## DDB1 and CUL4 associated factor 1 (DCAF1), Chlorocebus sabaeus

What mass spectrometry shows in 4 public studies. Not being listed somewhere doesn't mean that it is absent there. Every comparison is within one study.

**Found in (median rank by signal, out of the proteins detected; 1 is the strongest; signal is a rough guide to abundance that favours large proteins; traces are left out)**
• Vero E6 cells	rank 1000 of 5100 (2 studies, 910 to 1100)
• Vero E6 cells (Chlorocebus sabaeus with Severe acute respiratory syndrome coronavirus 2)	rank 1600 of 4400 (3 studies, 1100 to 1900)
• COS-7 cells	rank 4300 of 7900 (1 study)